## C4B63_85g66 EF-hand domain-containing protein in Trypanosoma cruzi

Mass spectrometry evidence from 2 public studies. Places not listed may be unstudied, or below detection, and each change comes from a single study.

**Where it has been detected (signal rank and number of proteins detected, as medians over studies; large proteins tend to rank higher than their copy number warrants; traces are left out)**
• trypomastigotes — rank 1300 of 2300 (1 study)
• cultured cells — rank 1900 of 3200 (1 study)

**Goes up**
• Trypanosoma cruzi Sylvio X10 metacyclic trypomastigotes purified from culture vs Trypanosoma cruzi Sylvio X10 epimastigotes from axenic culture | metacyclic trypomastigotes vs epimastigotes | 3.3× (n=4)
• Trypanosoma cruzi Sylvio X10 cell culture-derived trypomastigotes from infected H9-C2 cardiomyocyte cultures vs Trypanosoma cruzi Sylvio X10 epimastigotes from axenic culture | cell-derived trypomastigotes vs epimastigotes | 2.1× (n=4)